**Actin-depolymerizing factor 4 (ADF4), Oryza sativa**

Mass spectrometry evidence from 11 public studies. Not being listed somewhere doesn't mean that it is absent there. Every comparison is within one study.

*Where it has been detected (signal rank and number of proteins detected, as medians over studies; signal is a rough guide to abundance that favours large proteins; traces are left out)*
shoot (Oryza sativa with Rhizoctonia solani)	#120 of 4300 (1 study)
shoot	#120 of 4300 (1 study)
seed	#440 of 6000 (1 study)
seedling	#400 of 4200 (1 study)
leaf	#610 of 6200 (7 studies, 300 to 2000)
cultured cells	#400 of 1900 (1 study)
leaf (Oryza sativa with Schizotetranychus oryzae)	#290 of 510 (1 study)
leaf (Oryza sativa with Magnaporthe oryzae)	#1000 of 1600 (1 study)

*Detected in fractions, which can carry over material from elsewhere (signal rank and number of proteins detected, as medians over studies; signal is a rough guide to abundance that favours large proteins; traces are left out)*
shoot, extracellular vesicles	#330 of 3900 (1 study)
shoot, extracellular vesicles (Oryza sativa with Rhizoctonia solani)	#410 of 3300 (1 study)
leaf, plasma membrane	#480 of 2000 (1 study)
leaf sheath, plasma membrane	#570 of 1900 (1 study)

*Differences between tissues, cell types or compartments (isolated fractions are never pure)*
seed vs leaf, in Oryza sativa: 1.8-fold higher (n=3)